**PEF1 PEF1 protein in Bos taurus [A5D7S6]**

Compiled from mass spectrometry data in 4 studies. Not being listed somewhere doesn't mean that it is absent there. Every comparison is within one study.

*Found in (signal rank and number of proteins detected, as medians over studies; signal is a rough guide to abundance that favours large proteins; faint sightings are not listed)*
granulosa cells | #1600 of 4100 (1 study)
MDBK cells (Bos taurus with Caprine alphaherpesvirus 1) | #1600 of 3100 (1 study)
MDBK cells | #1600 of 3100 (1 study)
submandibular gland | #2100 of 3100 (1 study)
anterior pituitary | #2500 of 3800 (1 study)